# trxB (Thioredoxin reductase), Yersinia pestis

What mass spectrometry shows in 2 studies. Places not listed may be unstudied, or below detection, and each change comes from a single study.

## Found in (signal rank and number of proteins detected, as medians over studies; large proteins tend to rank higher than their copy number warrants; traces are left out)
  cultured cells | rank 160 of 1600 (1 study)
  flea proventriculus (Yersinia pestis with Xenopsylla cheopis) | rank 380 of 1300 (1 study)

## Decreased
  hdfR deletion vs wild type, grown at 37 °C [Yersinia pestis KIM10+ grown in LB broth at 37 °C to mid-exponential phase]: 1.6x (n=5)